CELE_Y47G6A.33 – C6 domain-containing protein in Caenorhabditis elegans

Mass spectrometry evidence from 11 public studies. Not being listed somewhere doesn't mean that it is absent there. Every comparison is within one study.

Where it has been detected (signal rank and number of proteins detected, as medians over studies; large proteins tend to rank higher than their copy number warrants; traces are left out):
- whole organism	#1200 of 4000 (2 studies, 510 to 1800)
- whole body	#1300 of 4900 (4 studies, 750 to 2900)
- whole animal	#1900 of 4300 (3 studies, 780 to 2500)
- young adult	#3400 of 5400 (1 study)

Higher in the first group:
- adult day 5 vs adult day 1 [single whole adult Caenorhabditis elegans worms]: 2.5x (n=11)

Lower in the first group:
- adult day 10 vs adult day 5 [single whole adult Caenorhabditis elegans worms]: 1.7x (n=10)
- mobility class C vs mobility class A [single whole aged Caenorhabditis elegans worms]: 1.7x (n=10)
- mobility class C vs mobility class B [single whole aged Caenorhabditis elegans worms]: 2x (n=10)
- ufd-3 mutant vs wild type [whole Caenorhabditis elegans worms]: 1.9x (n=3)